## BT_2695 – FecR domain-containing protein, Bacteroides thetaiotaomicron

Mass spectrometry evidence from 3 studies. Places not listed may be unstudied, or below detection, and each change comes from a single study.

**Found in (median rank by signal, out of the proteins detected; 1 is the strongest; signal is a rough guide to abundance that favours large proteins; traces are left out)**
• cultured cells — no. 1200 of 2000 (2 studies, 1100 to 1300)

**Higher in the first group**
• glucose-6-phosphate dehydrogenase (BT1221) deletion vs wild type [outer membrane vesicles from cultures of Bacteroides thetaiotaomicron VPI-5482]: 1.5-fold (n=5)

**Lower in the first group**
• ppGpp0 in rokA deletion vs rokA deletion alone [whole cells of Bacteroides thetaiotaomicron VPI-5482]: 1.6-fold (n=5)